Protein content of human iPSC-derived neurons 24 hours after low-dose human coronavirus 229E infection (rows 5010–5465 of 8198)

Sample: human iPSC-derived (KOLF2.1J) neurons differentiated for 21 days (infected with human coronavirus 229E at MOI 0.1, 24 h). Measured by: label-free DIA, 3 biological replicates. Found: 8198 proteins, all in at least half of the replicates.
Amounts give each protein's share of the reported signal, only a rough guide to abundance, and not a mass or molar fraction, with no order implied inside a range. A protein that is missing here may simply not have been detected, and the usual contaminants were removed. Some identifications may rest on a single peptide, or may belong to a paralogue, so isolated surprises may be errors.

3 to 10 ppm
gene	protein	matched_species
ABCB8	Mitochondrial potassium channel ATP-binding subunit	Homo sapiens
ABCC4	ATP-binding cassette sub-family C member 4	Homo sapiens
ABCG1	ATP-binding cassette sub-family G member 1	Homo sapiens
ABHD13	Protein ABHD13	Homo sapiens
ACACB	Acetyl-CoA carboxylase 2	Homo sapiens
ACBD5	Acyl-CoA-binding domain-containing protein 5	Homo sapiens
ACTMAP	Actin maturation protease	Homo sapiens
ACTR6	Actin-related protein 6	Homo sapiens
ADAM9	Disintegrin and metalloproteinase domain-containing protein 9	Homo sapiens
AFG2A	ATPase family gene 2 protein homolog A	Homo sapiens
AGPAT3	1-acyl-sn-glycerol-3-phosphate acyltransferase gamma	Homo sapiens
AJM1	Apical junction component 1 homolog	Homo sapiens
ALG6	Dolichyl pyrophosphate Man9GlcNAc2 alpha-1,3-glucosyltransferase	Homo sapiens
AMDHD2	N-acetylglucosamine-6-phosphate deacetylase	Homo sapiens
AMZ2	Archaemetzincin-2	Homo sapiens
ANKRD46	Ankyrin repeat domain-containing protein 46	Homo sapiens
ANO5	Anoctamin-5	Homo sapiens
ANXA3	Annexin A3	Homo sapiens
AP4B1	AP-4 complex subunit beta-1	Homo sapiens
APAF1	Apoptotic protease-activating factor 1	Homo sapiens
APPL2	DCC-interacting protein 13-beta	Homo sapiens
ARHGAP36	Rho GTPase-activating protein 36	Homo sapiens
ARHGEF17	Rho guanine nucleotide exchange factor 17	Homo sapiens
ARID2	AT-rich interactive domain-containing protein 2	Homo sapiens
ARSF	Arylsulfatase F	Homo sapiens
ATAD2B	ATPase family AAA domain-containing protein 2B	Homo sapiens
ATAD3B	ATPase family AAA domain-containing protein 3B	Homo sapiens
ATG2A	Autophagy-related protein 2 homolog A	Homo sapiens
ATL3	Atlastin-3	Homo sapiens
ATP11A	Phospholipid-transporting ATPase IH	Homo sapiens
ATP11B	Phospholipid-transporting ATPase IF	Homo sapiens
ATP5PF	ATP synthase peripheral stalk subunit F6, mitochondrial	Homo sapiens
B3GALNT1	UDP-GalNAc:beta-1,3-N-acetylgalactosaminyltransferase 1	Homo sapiens
BET1	BET1 homolog	Homo sapiens
BIRC2	Baculoviral IAP repeat-containing protein 2	Homo sapiens
BLTP1	Bridge-like lipid transfer protein family member 1	Homo sapiens
BMP3	Bone morphogenetic protein 3	Homo sapiens
BORCS5	BLOC-1-related complex subunit 5	Homo sapiens
BRD1	Bromodomain-containing protein 1	Homo sapiens
C12orf57	Protein C10	Homo sapiens
C17orf75	Protein Njmu-R1	Homo sapiens
C5orf22	UPF0489 protein C5orf22	Homo sapiens
C7orf25	UPF0415 protein C7orf25	Homo sapiens
C8orf33	UPF0488 protein C8orf33	Homo sapiens
CAMKK1	Calcium/calmodulin-dependent protein kinase kinase 1	Homo sapiens
CAMKMT	Calmodulin-lysine N-methyltransferase	Homo sapiens
CBLL1	E3 ubiquitin-protein ligase Hakai	Homo sapiens
CBR4	3-oxoacyl-[acyl-carrier-protein] reductase	Homo sapiens
CCDC25	Coiled-coil domain-containing protein 25	Homo sapiens
CCDC9	Coiled-coil domain-containing protein 9	Homo sapiens
CDC40	Pre-mRNA-processing factor 17	Homo sapiens
CDK17	Cyclin-dependent kinase 17	Homo sapiens
CDR2L	Cerebellar degeneration-related protein 2-like	Homo sapiens
CHD3	Chromodomain-helicase-DNA-binding protein 3	Homo sapiens
CHKB	Choline/ethanolamine kinase	Homo sapiens
CHM	Rab proteins geranylgeranyltransferase component A 1	Homo sapiens
CIAO3	Cytosolic iron-sulfur assembly component 3	Homo sapiens
CLCN7	H(+)/Cl(-) exchange transporter 7	Homo sapiens
CLP1	Polyribonucleotide 5'-hydroxyl-kinase Clp1	Homo sapiens
CLSTN1	Calsyntenin-1	Homo sapiens
CLSTN2	Calsyntenin-2	Homo sapiens
CLYBL	Citramalyl-CoA lyase, mitochondrial	Homo sapiens
CMBL	Carboxymethylenebutenolidase homolog	Homo sapiens
CMSS1	Protein CMSS1	Homo sapiens
CNNM4	Metal transporter CNNM4	Homo sapiens
CNTNAP3B/CNTNAP3/CNTNAP4	Contactin-associated protein-like 3B	Homo sapiens
COMMD10	COMM domain-containing protein 10	Homo sapiens
COQ8A	Atypical kinase COQ8A, mitochondrial	Homo sapiens
COX11	Cytochrome c oxidase assembly protein COX11, mitochondrial	Homo sapiens
CPTP	Ceramide-1-phosphate transfer protein	Homo sapiens
CRYL1	Lambda-crystallin homolog	Homo sapiens
CSTF2/CSTF2T	Cleavage stimulation factor subunit 2	Homo sapiens
CTDP1	RNA polymerase II subunit A C-terminal domain phosphatase	Homo sapiens
CWC22	Pre-mRNA-splicing factor CWC22 homolog	Homo sapiens
CYBC1	Cytochrome b-245 chaperone 1	Homo sapiens
CYP20A1	Cytochrome P450 20A1	Homo sapiens
DCAF1	DDB1- and CUL4-associated factor 1	Homo sapiens
DCAF13	DDB1- and CUL4-associated factor 13	Homo sapiens
DCAF5	DDB1- and CUL4-associated factor 5	Homo sapiens
DCAF8	DDB1- and CUL4-associated factor 8	Homo sapiens
DCP1B	mRNA-decapping enzyme 1B	Homo sapiens
DCUN1D3	DCN1-like protein 3	Homo sapiens
DGAT1	Diacylglycerol O-acyltransferase 1	Homo sapiens
DGKQ	Diacylglycerol kinase theta	Homo sapiens
DHODH	Dihydroorotate dehydrogenase (quinone), mitochondrial	Homo sapiens
DHX38	Pre-mRNA-splicing factor ATP-dependent RNA helicase PRP16	Homo sapiens
DLL3	Delta-like protein 3	Homo sapiens
DNAAF5	Dynein axonemal assembly factor 5	Homo sapiens
DNAH5/DNAH8	Dynein axonemal heavy chain 5	Homo sapiens
DNAJC2	DnaJ homolog subfamily C member 2	Homo sapiens
DOP1A	Protein DOP1A	Homo sapiens
DPAGT1	UDP-N-acetylglucosamine--dolichyl-phosphate N-acetylglucosaminephosphotransferase	Homo sapiens
DPH1	2-(3-amino-3-carboxypropyl)histidine synthase subunit 1	Homo sapiens
DPH2	2-(3-amino-3-carboxypropyl)histidine synthase subunit 2	Homo sapiens
DPP10	Inactive dipeptidyl peptidase 10	Homo sapiens
DYNC2H1	Cytoplasmic dynein 2 heavy chain 1	Homo sapiens
EED	Polycomb protein EED	Homo sapiens
EGFLAM	Pikachurin	Homo sapiens
EHMT2	Histone-lysine N-methyltransferase EHMT2	Homo sapiens
EIF2AK4	eIF-2-alpha kinase GCN2	Homo sapiens
ELFN2/ELFN1	Protein phosphatase 1 regulatory subunit 29	Homo sapiens
ELOA	Elongin-A	Homo sapiens
ELOF1	Transcription elongation factor 1 homolog	Homo sapiens
ENPP4	Bis(5'-adenosyl)-triphosphatase ENPP4	Homo sapiens
ENTPD6	Ectonucleoside triphosphate diphosphohydrolase 6	Homo sapiens
EP400	E1A-binding protein p400	Homo sapiens
ERCC1	DNA excision repair protein ERCC-1	Homo sapiens
ERCC3	General transcription and DNA repair factor IIH helicase/translocase subunit XPB	Homo sapiens
ERCC4	DNA repair endonuclease XPF	Homo sapiens
ESRRB	Steroid hormone receptor ERR2	Homo sapiens
ETNK1	Ethanolamine kinase 1	Homo sapiens
EXOSC1	Exosome complex component CSL4	Homo sapiens
EXOSC3	Exosome complex component RRP40	Homo sapiens
EXT2	Exostosin-2	Homo sapiens
FAIM	Fas apoptotic inhibitory molecule 1	Homo sapiens
FAM107B	Protein FAM107B	Homo sapiens
FAM118B	Protein FAM118B	Homo sapiens
FAM167A	Protein FAM167A	Homo sapiens
FAM171A1	Protein FAM171A1	Homo sapiens
FAM177A1	Protein FAM177A1	Homo sapiens
FAM234A	Protein FAM234A	Homo sapiens
FAM8A1	Protein FAM8A1	Homo sapiens
FASTKD1	FAST kinase domain-containing protein 1, mitochondrial	Homo sapiens
FAT1	Protocadherin Fat 1	Homo sapiens
FAXC	Failed axon connections homolog	Homo sapiens
FCF1	rRNA-processing protein FCF1 homolog	Homo sapiens
FEZ1	Fasciculation and elongation protein zeta-1	Homo sapiens
FGF12	Fibroblast growth factor 12	Homo sapiens
FHIP1B	FHF complex subunit HOOK-interacting protein 1B	Homo sapiens
FHL3	Four and a half LIM domains protein 3	Homo sapiens
FKBP1B	Peptidyl-prolyl cis-trans isomerase FKBP1B	Homo sapiens
FLCN	Folliculin	Homo sapiens
FNBP4	Formin-binding protein 4	Homo sapiens
FNDC10	Fibronectin type III domain-containing protein 10	Homo sapiens
FRMD5	FERM domain-containing protein 5	Homo sapiens
FRYL	Protein furry homolog-like	Homo sapiens
FTL	Ferritin light chain	Homo sapiens
FUCA2	Plasma alpha-L-fucosidase	Homo sapiens
GARNL3	GTPase-activating Rap/Ran-GAP domain-like protein 3	Homo sapiens
GATAD2A	Transcriptional repressor p66-alpha	Homo sapiens
GATAD2B	Transcriptional repressor p66-beta	Homo sapiens
GATB	Glutamyl-tRNA(Gln) amidotransferase subunit B, mitochondrial	Homo sapiens
GCSH	Glycine cleavage system H protein, mitochondrial	Homo sapiens
GLRX	Glutaredoxin-1	Homo sapiens
GLRX5	Glutaredoxin-related protein 5, mitochondrial	Homo sapiens
GNB1L	Guanine nucleotide-binding protein subunit beta-like protein 1	Homo sapiens
GNPNAT1	Glucosamine 6-phosphate N-acetyltransferase	Homo sapiens
GOLGA4	Golgin subfamily A member 4	Homo sapiens
GPR155	Lysosomal cholesterol signaling protein	Homo sapiens
GPRC5B	G-protein coupled receptor family C group 5 member B	Homo sapiens
GRM3	Metabotropic glutamate receptor 3	Homo sapiens
GRM8/GRM7	Metabotropic glutamate receptor 8	Homo sapiens
GSTCD	Glutathione S-transferase C-terminal domain-containing protein	Homo sapiens
GTF2A2	Transcription initiation factor IIA subunit 2	Homo sapiens
GUCY1A1	Guanylate cyclase soluble subunit alpha-1	Homo sapiens
GUSB	Beta-glucuronidase	Homo sapiens
HDAC8	Histone deacetylase 8	Homo sapiens
HECA	Headcase protein homolog	Homo sapiens
HLA-B/HLA-A	HLA class I histocompatibility antigen, B alpha chain	Homo sapiens
HMCES	Abasic site processing protein HMCES	Homo sapiens
HMGCR	3-hydroxy-3-methylglutaryl-coenzyme A reductase	Homo sapiens
HPS6	BLOC-2 complex member HPS6	Homo sapiens
HYPK	Huntingtin-interacting protein K	Homo sapiens
ICMT	Protein-S-isoprenylcysteine O-methyltransferase	Homo sapiens
IFT122	Intraflagellar transport protein 122 homolog	Homo sapiens
IGSF21	Immunoglobulin superfamily member 21	Homo sapiens
IL17RD	Interleukin-17 receptor D	Homo sapiens
ING1	Inhibitor of growth protein 1	Homo sapiens
INSR	Insulin receptor	Homo sapiens
INTS5	Integrator complex subunit 5	Homo sapiens
INTS7	Integrator complex subunit 7	Homo sapiens
IP6K1	Inositol hexakisphosphate kinase 1	Homo sapiens
IQGAP2	Ras GTPase-activating-like protein IQGAP2	Homo sapiens
ISCU	Iron-sulfur cluster assembly enzyme ISCU	Homo sapiens
ITGA6	Integrin alpha-6	Homo sapiens
JUND	Transcription factor JunD	Homo sapiens
KAT7	Histone acetyltransferase KAT7	Homo sapiens
KCNB2/KCNB1	Potassium voltage-gated channel subfamily B member 2	Homo sapiens
KCND2	A-type voltage-gated potassium channel KCND2	Homo sapiens
KCND3	A-type voltage-gated potassium channel KCND3	Homo sapiens
KCTD8	BTB/POZ domain-containing protein KCTD8	Homo sapiens
KDM5C	Lysine-specific demethylase 5C	Homo sapiens
KIRREL1	Kin of IRRE-like protein 1	Homo sapiens
KLHDC8B	Kelch domain-containing protein 8B	Homo sapiens
KLHL11	Kelch-like protein 11	Homo sapiens
LAMA5	Laminin subunit alpha-5	Homo sapiens
LANCL3	LanC-like protein 3	Homo sapiens
LAPTM4A	Lysosomal-associated transmembrane protein 4A	Homo sapiens
LCOR	Ligand-dependent corepressor	Homo sapiens
LIMD2	LIM domain-containing protein 2	Homo sapiens
LIPE	Hormone-sensitive lipase	Homo sapiens
LMBRD2	G-protein coupled receptor-associated protein LMBRD2	Homo sapiens
LMO3	LIM domain only protein 3	Homo sapiens
LRBA	Lipopolysaccharide-responsive and beige-like anchor protein	Homo sapiens
LRP11	Low-density lipoprotein receptor-related protein 11	Homo sapiens
LRP1B	Low-density lipoprotein receptor-related protein 1B	Homo sapiens
LRP8	Low-density lipoprotein receptor-related protein 8	Homo sapiens
LRRC49	Leucine-rich repeat-containing protein 49	Homo sapiens
MAD2L1	Mitotic spindle assembly checkpoint protein MAD2A	Homo sapiens
MAFK/MAFG	Transcription factor MafK	Homo sapiens
MAGED1	Melanoma-associated antigen D1	Homo sapiens
MAGT1	Dolichyl-diphosphooligosaccharide--protein glycosyltransferase subunit MAGT1	Homo sapiens
MALT1	Mucosa-associated lymphoid tissue lymphoma translocation protein 1	Homo sapiens
MANEAL	Glycoprotein endo-alpha-1,2-mannosidase-like protein	Homo sapiens
MAPK14	Mitogen-activated protein kinase 14	Homo sapiens
MAPK8IP2	C-Jun-amino-terminal kinase-interacting protein 2	Homo sapiens
MAPKAPK2	MAP kinase-activated protein kinase 2	Homo sapiens
MAU2	MAU2 chromatid cohesion factor homolog	Homo sapiens
MCMBP	Mini-chromosome maintenance complex-binding protein	Homo sapiens
MCRIP1	Mapk-regulated corepressor-interacting protein 1	Homo sapiens
MED14	Mediator of RNA polymerase II transcription subunit 14	Homo sapiens
MED23	Mediator of RNA polymerase II transcription subunit 23	Homo sapiens
MEGF8	Multiple epidermal growth factor-like domains protein 8	Homo sapiens
MEN1	Menin	Homo sapiens
MEPCE	7SK snRNA methylphosphate capping enzyme	Homo sapiens
METTL1	tRNA (guanine-N(7)-)-methyltransferase	Homo sapiens
MEX3D	RNA-binding protein MEX3D	Homo sapiens
MGAT2	Alpha-1,6-mannosyl-glycoprotein 2-beta-N-acetylglucosaminyltransferase	Homo sapiens
MLH1	DNA mismatch repair protein Mlh1	Homo sapiens
MLST8	Target of rapamycin complex subunit LST8	Homo sapiens
MMTAG2	Multiple myeloma tumor-associated protein 2	Homo sapiens
MOCS1	Molybdenum cofactor biosynthesis protein 1	Homo sapiens
MORN4	MORN repeat-containing protein 4	Homo sapiens
MPG	DNA-3-methyladenine glycosylase	Homo sapiens
MPHOSPH10	U3 small nucleolar ribonucleoprotein protein MPP10	Homo sapiens
MPHOSPH8	M-phase phosphoprotein 8	Homo sapiens
MRGBP	MRG/MORF4L-binding protein	Homo sapiens
MRI1	Methylthioribose-1-phosphate isomerase	Homo sapiens
MRPL51	Large ribosomal subunit protein mL51	Homo sapiens
MSANTD2	Myb/SANT-like DNA-binding domain-containing protein 2	Homo sapiens
MTG1	Mitochondrial ribosome-associated GTPase 1	Homo sapiens
MTHFD2L	Bifunctional methylenetetrahydrofolate dehydrogenase/cyclohydrolase 2, mitochondrial	Homo sapiens
MTMR12	Myotubularin-related protein 12	Homo sapiens
MYL6B	Myosin light chain 6B	Homo sapiens
MZT2A/MZT2B	Mitotic-spindle organizing protein 2A	Homo sapiens
NABP2	SOSS complex subunit B1	Homo sapiens
NADSYN1	Glutamine-dependent NAD(+) synthetase	Homo sapiens
NBN	Nibrin	Homo sapiens
NCAPD2	Condensin complex subunit 1	Homo sapiens
NCOA2	Nuclear receptor coactivator 2	Homo sapiens
NDEL1	Nuclear distribution protein nudE-like 1	Homo sapiens
NDOR1	NADPH-dependent diflavin oxidoreductase 1	Homo sapiens
NDUFAF6	NADH dehydrogenase (ubiquinone) complex I, assembly factor 6	Homo sapiens
NEC1	Nuclear egress protein 1	Varicella-zoster virus
NEU1	Sialidase-1	Homo sapiens
NIP7	60S ribosome subunit biogenesis protein NIP7 homolog	Homo sapiens
NKAIN1	Sodium/potassium-transporting ATPase subunit beta-1-interacting protein 1	Homo sapiens
NME4	Nucleoside diphosphate kinase, mitochondrial	Homo sapiens
NMNAT1	Nicotinamide/nicotinic acid mononucleotide adenylyltransferase 1	Homo sapiens
NMT2	Glycylpeptide N-tetradecanoyltransferase 2	Homo sapiens
NOL10	Nucleolar protein 10	Homo sapiens
NOL11	Nucleolar protein 11	Homo sapiens
NPDC1	Neural proliferation differentiation and control protein 1	Homo sapiens
NPRL3	GATOR1 complex protein NPRL3	Homo sapiens
NPTX2	Neuronal pentraxin-2	Homo sapiens
NSMCE1	Non-structural maintenance of chromosomes element 1 homolog	Homo sapiens
NSUN5	28S rRNA (cytosine-C(5))-methyltransferase	Homo sapiens
NTHL1	Endonuclease III-like protein 1	Homo sapiens
NUDT1	Oxidized purine nucleoside triphosphate hydrolase	Homo sapiens
NUDT15	Nucleotide triphosphate diphosphatase NUDT15	Homo sapiens
OLFM3	Noelin-3	Homo sapiens
ORC3	Origin recognition complex subunit 3	Homo sapiens
ORC5	Origin recognition complex subunit 5	Homo sapiens
OSBPL7	Oxysterol-binding protein-related protein 7	Homo sapiens
OXNAD1	Oxidoreductase NAD-binding domain-containing protein 1	Homo sapiens
P3H1	Prolyl 3-hydroxylase 1	Homo sapiens
P4HA1	Prolyl 4-hydroxylase subunit alpha-1	Homo sapiens
PALM3	Paralemmin-3	Homo sapiens
PARD6G	Partitioning defective 6 homolog gamma	Homo sapiens
PARS2	Probable proline--tRNA ligase, mitochondrial	Homo sapiens
PCDHA6/PCDHA8	Protocadherin alpha-6	Homo sapiens
PCIF1	mRNA (2'-O-methyladenosine-N(6)-)-methyltransferase	Homo sapiens
PCM1	Pericentriolar material 1 protein	Homo sapiens
PCYT1B	Choline-phosphate cytidylyltransferase B	Homo sapiens
PEX3	Peroxisomal biogenesis factor 3	Homo sapiens
PFKFB2	6-phosphofructo-2-kinase/fructose-2,6-bisphosphatase 2	Homo sapiens
PHF2	Lysine-specific demethylase PHF2	Homo sapiens
PHKA1	Phosphorylase b kinase regulatory subunit alpha, skeletal muscle isoform	Homo sapiens
PHKA2	Phosphorylase b kinase regulatory subunit alpha, liver isoform	Homo sapiens
PHKG2	Phosphorylase b kinase gamma catalytic chain, liver/testis isoform	Homo sapiens
PIAS1	E3 SUMO-protein ligase PIAS1	Homo sapiens
PIK3C2A	Phosphatidylinositol 4-phosphate 3-kinase C2 domain-containing subunit alpha	Homo sapiens
PIK3R2	Phosphatidylinositol 3-kinase regulatory subunit beta	Homo sapiens
PIK3R4	Phosphoinositide 3-kinase regulatory subunit 4	Homo sapiens
PIKFYVE	1-phosphatidylinositol 3-phosphate 5-kinase	Homo sapiens
PISD	Phosphatidylserine decarboxylase proenzyme, mitochondrial	Homo sapiens
PJA2	E3 ubiquitin-protein ligase Praja-2	Homo sapiens
PLEKHH3	Pleckstrin homology domain-containing family H member 3	Homo sapiens
PLEKHM2	Pleckstrin homology domain-containing family M member 2	Homo sapiens
PLEKHO1	Pleckstrin homology domain-containing family O member 1	Homo sapiens
PLPPR4	Phospholipid phosphatase-related protein type 4	Homo sapiens
PLS3	Plastin-3	Homo sapiens
POFUT2	GDP-fucose protein O-fucosyltransferase 2	Homo sapiens
POLD1	DNA polymerase delta catalytic subunit	Homo sapiens
POLR3A	DNA-directed RNA polymerase III subunit RPC1	Homo sapiens
POMGNT1	Protein O-linked-mannose beta-1,2-N-acetylglucosaminyltransferase 1	Homo sapiens
POP4	Ribonuclease P protein subunit p29	Homo sapiens
PPFIBP1/PPFIBP2	Liprin-beta-1	Homo sapiens
PPP1R16A	Protein phosphatase 1 regulatory subunit 16A	Homo sapiens
PPP1R1C	Protein phosphatase 1 regulatory subunit 1C	Homo sapiens
PPP1R3E	Protein phosphatase 1 regulatory subunit 3E	Homo sapiens
PPP4R2	Serine/threonine-protein phosphatase 4 regulatory subunit 2	Homo sapiens
PRCC	Proline-rich protein PRCC	Homo sapiens
PRKCG	Protein kinase C gamma type	Homo sapiens
PRKCQ	Protein kinase C theta type	Homo sapiens
PRMT6	Protein arginine N-methyltransferase 6	Homo sapiens
PRMT8	Protein arginine N-methyltransferase 8	Homo sapiens
PTCD1	Pentatricopeptide repeat-containing protein 1, mitochondrial	Homo sapiens
PTMA	Prothymosin alpha	Homo sapiens
PTPN2	Tyrosine-protein phosphatase non-receptor type 2	Homo sapiens
PTPRE	Receptor-type tyrosine-protein phosphatase epsilon	Homo sapiens
PTPRU	Receptor-type tyrosine-protein phosphatase U	Homo sapiens
PXYLP1	2-phosphoxylose phosphatase 1	Homo sapiens
R3HCC1L	Coiled-coil domain-containing protein R3HCC1L	Homo sapiens
RAB32	Ras-related protein Rab-32	Homo sapiens
RALGAPA2	Ral GTPase-activating protein subunit alpha-2	Homo sapiens
RAMAC	RNA guanine-N7 methyltransferase activating subunit	Homo sapiens
RANBP17	Ran-binding protein 17	Homo sapiens
RBAK/ZNF22/ZNF605/…	RB-associated KRAB zinc finger protein	Homo sapiens
RBBP6	E3 ubiquitin-protein ligase RBBP6	Homo sapiens
RBFOX3	RNA binding protein fox-1 homolog 3	Homo sapiens
RBM27	RNA-binding protein 27	Homo sapiens
RBM28	RNA-binding protein 28	Homo sapiens
RBM34	RNA-binding protein 34	Homo sapiens
RBM45	RNA-binding protein 45	Homo sapiens
RBMS3	RNA-binding motif, single-stranded-interacting protein 3	Homo sapiens
RCAN3	Calcipressin-3	Homo sapiens
RCE1	CAAX prenyl protease 2	Homo sapiens
RELA	Transcription factor p65	Homo sapiens
RFC1	Replication factor C subunit 1	Homo sapiens
RING1	E3 ubiquitin-protein ligase RING1	Homo sapiens
RINT1	RAD50-interacting protein 1	Homo sapiens
RIOK1	Serine/threonine-protein kinase RIO1	Homo sapiens
RMND5A	E3 ubiquitin-protein transferase RMND5A	Homo sapiens
RNF113B/RNF113A	RING finger protein 113B	Homo sapiens
RNF31	E3 ubiquitin-protein ligase RNF31	Homo sapiens
RNF34	E3 ubiquitin-protein ligase RNF34	Homo sapiens
RNF41	E3 ubiquitin-protein ligase NRDP1	Homo sapiens
RNF5	E3 ubiquitin-protein ligase RNF5	Homo sapiens
RPP38	Ribonuclease P protein subunit p38	Homo sapiens
RPS6KC1	Ribosomal protein S6 kinase delta-1	Homo sapiens
RRAS	Ras-related protein R-Ras	Homo sapiens
RRP9	U3 small nucleolar RNA-interacting protein 2	Homo sapiens
RTN4RL1	Reticulon-4 receptor-like 1	Homo sapiens
SAAL1	Protein SAAL1	Homo sapiens
SAMD8	Sphingomyelin synthase-related protein 1	Homo sapiens
SBK1	Serine/threonine-protein kinase SBK1	Homo sapiens
SBNO1	Protein strawberry notch homolog 1	Homo sapiens
SCML2	Sex comb on midleg-like protein 2	Homo sapiens
SCRN2	Secernin-2	Homo sapiens
SDF2L1	Stromal cell-derived factor 2-like protein 1	Homo sapiens
SEC14L1	SEC14-like protein 1	Homo sapiens
SEC22A	Vesicle-trafficking protein SEC22a	Homo sapiens
SEMA4F	Semaphorin-4F	Homo sapiens
SERPINB8	Serpin B8	Homo sapiens
SGF29	SAGA-associated factor 29	Homo sapiens
SGSM2	Small G protein signaling modulator 2	Homo sapiens
SGSM3	Small G protein signaling modulator 3	Homo sapiens
SHC2	SHC-transforming protein 2	Homo sapiens
SHISA2	Protein shisa-2 homolog	Homo sapiens
SIDT2	SID1 transmembrane family member 2	Homo sapiens
SIK3	Serine/threonine-protein kinase SIK3	Homo sapiens
SIN3B	Paired amphipathic helix protein Sin3b	Homo sapiens
SIPA1L3	Signal-induced proliferation-associated 1-like protein 3	Homo sapiens
SIRT1	NAD-dependent protein deacetylase sirtuin-1	Homo sapiens
SLC16A7	Monocarboxylate transporter 2	Homo sapiens
SLC17A5	Sialin	Homo sapiens
SLC25A26	Mitochondrial S-adenosylmethionine carrier protein	Homo sapiens
SLC25A27	Mitochondrial uncoupling protein 4	Homo sapiens
SLC25A33	Solute carrier family 25 member 33	Homo sapiens
SLC33A1	Acetyl-coenzyme A transporter 1	Homo sapiens
SLC6A17	Sodium-dependent neutral amino acid transporter SLC6A17	Homo sapiens
SLC7A3	Cationic amino acid transporter 3	Homo sapiens
SLX9	Ribosome biogenesis protein SLX9 homolog	Homo sapiens
SMG5	Nonsense-mediated mRNA decay factor SMG5	Homo sapiens
SMG6	Telomerase-binding protein EST1A	Homo sapiens
SORCS1	VPS10 domain-containing receptor SorCS1	Homo sapiens
SORCS3	VPS10 domain-containing receptor SorCS3	Homo sapiens
SPATS2	Spermatogenesis-associated serine-rich protein 2	Homo sapiens
SPR	Sepiapterin reductase	Homo sapiens
SRBD1	S1 RNA-binding domain-containing protein 1	Homo sapiens
SSH1	Protein phosphatase Slingshot homolog 1	Homo sapiens
STX6	Syntaxin-6	Homo sapiens
STX8	Syntaxin-8	Homo sapiens
STXBP6	Syntaxin-binding protein 6	Homo sapiens
SYNGAP1	Ras/Rap GTPase-activating protein SynGAP	Homo sapiens
SYT6	Synaptotagmin-6	Homo sapiens
TADA2B	Transcriptional adapter 2-beta	Homo sapiens
TANGO6	Transport and Golgi organization protein 6 homolog	Homo sapiens
TATDN3	Deoxyribonuclease TATDN3	Homo sapiens
TBC1D22B	TBC1 domain family member 22B	Homo sapiens
TBC1D9	TBC1 domain family member 9	Homo sapiens
TCF20	Transcription factor 20	Homo sapiens
TDP2	Tyrosyl-DNA phosphodiesterase 2	Homo sapiens
TENM3	Teneurin-3	Homo sapiens
TEX264	Testis-expressed protein 264	Homo sapiens
THBS1	Thrombospondin-1	Homo sapiens
THOC7	THO complex subunit 7	Homo sapiens
TLN1	Talin-1	Homo sapiens
TMA16	Translation machinery-associated protein 16	Homo sapiens
TMED3	Transmembrane emp24 domain-containing protein 3	Homo sapiens
TMEM106B	Transmembrane protein 106B	Homo sapiens
TMEM115	Transmembrane protein 115	Homo sapiens
TMEM126B	Complex I assembly factor TMEM126B, mitochondrial	Homo sapiens
TMEM164	Transmembrane protein 164	Homo sapiens
TMEM192	Transmembrane protein 192	Homo sapiens
TMEM214	Transmembrane protein 214	Homo sapiens
TMEM259	Membralin	Homo sapiens
TMEM41A	Transmembrane protein 41A	Homo sapiens
TMEM9	Proton-transporting V-type ATPase complex assembly regulator TMEM9	Homo sapiens
TMOD3	Tropomodulin-3	Homo sapiens
TOX4	TOX high mobility group box family member 4	Homo sapiens
TPGS2	Tubulin polyglutamylase complex subunit 2	Homo sapiens
TRAFD1	TRAF-type zinc finger domain-containing protein 1	Homo sapiens
TSEN15	tRNA-splicing endonuclease subunit Sen15	Homo sapiens
TSPYL4	Testis-specific Y-encoded-like protein 4	Homo sapiens
TTC27	Tetratricopeptide repeat protein 27	Homo sapiens
TTI1	TELO2-interacting protein 1 homolog	Homo sapiens
TTN/ZC3H13	Titin	Homo sapiens
TUB	Tubby protein homolog	Homo sapiens
TVP23C/TVP23B	Golgi apparatus membrane protein TVP23 homolog C	Homo sapiens
TXNDC16	Thioredoxin domain-containing protein 16	Homo sapiens
TYW5	tRNA wybutosine-synthesizing protein 5	Homo sapiens
UBAC2	Ubiquitin-associated domain-containing protein 2	Homo sapiens
UBE3B	Ubiquitin-protein ligase E3B	Homo sapiens
UBL4A	Ubiquitin-like protein 4A	Homo sapiens
UBR5	E3 ubiquitin-protein ligase UBR5	Homo sapiens
UBR7	Putative E3 ubiquitin-protein ligase UBR7	Homo sapiens
UGCG	Ceramide glucosyltransferase	Homo sapiens
UHRF2	E3 ubiquitin-protein ligase UHRF2	Homo sapiens
URI1	Unconventional prefoldin RPB5 interactor 1	Homo sapiens
URM1	Ubiquitin-related modifier 1	Homo sapiens
USP13	Ubiquitin carboxyl-terminal hydrolase 13	Homo sapiens
USP31	Ubiquitin carboxyl-terminal hydrolase 31	Homo sapiens
UTP3	Something about silencing protein 10	Homo sapiens
UTP6	U3 small nucleolar RNA-associated protein 6 homolog	Homo sapiens
UTRN	Utrophin	Homo sapiens
VAMP7	Vesicle-associated membrane protein 7	Homo sapiens
WDR4	tRNA (guanine-N(7)-)-methyltransferase non-catalytic subunit WDR4	Homo sapiens
WDR70	WD repeat-containing protein 70	Homo sapiens
WDR81	WD repeat-containing protein 81	Homo sapiens
WRAP53	Telomerase Cajal body protein 1	Homo sapiens
XYLT1	Xylosyltransferase 1	Homo sapiens
YEATS4	YEATS domain-containing protein 4	Homo sapiens
YIPF6	Protein YIPF6	Homo sapiens
YY2/YY1	Transcription factor YY2	Homo sapiens
ZC4H2	Zinc finger C4H2 domain-containing protein	Homo sapiens
ZFAND2B	AN1-type zinc finger protein 2B	Homo sapiens
ZFYVE19	Abscission/NoCut checkpoint regulator	Homo sapiens
ZFYVE9	Zinc finger FYVE domain-containing protein 9	Homo sapiens
ZNF316	Zinc finger protein 316	Homo sapiens
ZNF318	Zinc finger protein 318	Homo sapiens
ZNF622	Cytoplasmic 60S subunit biogenesis factor ZNF622	Homo sapiens
ZNF787	Zinc finger protein 787	Homo sapiens
ZNRF1	E3 ubiquitin-protein ligase ZNRF1	Homo sapiens
ZSWIM8	Zinc finger SWIM domain-containing protein 8	Homo sapiens